Title: XP_020950042 26S protease regulatory subunit 6B, Sus scrofa

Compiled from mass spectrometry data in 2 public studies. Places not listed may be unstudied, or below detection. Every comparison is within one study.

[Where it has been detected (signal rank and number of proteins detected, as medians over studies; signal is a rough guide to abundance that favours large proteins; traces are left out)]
- adenohypophysis — rank 580 of 2600 (1 study)
- liver — rank 700 of 1500 (1 study)

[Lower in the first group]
- liver of two-year-old female pigs; MIDY (mutant INS gene induced diabetes) vs wild type: 1.6x (n=4)